**atpA (ATP synthase subunit alpha, chloroplastic), Phaeodactylum tricornutum [A0T0F1]**

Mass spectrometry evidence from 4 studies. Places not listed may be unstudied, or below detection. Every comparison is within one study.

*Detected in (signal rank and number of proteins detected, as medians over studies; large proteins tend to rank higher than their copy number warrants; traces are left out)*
  cultured cells (Phaeodactylum tricornutum with Rhodophyticola sp.) — rank 27 of 4600 (1 study)
  cultured cells (Phaeodactylum tricornutum with Marinobacter sp.) — rank 31 of 4300 (1 study)
  cultured cells — rank 29 of 3100 (4 studies, 8 to 32)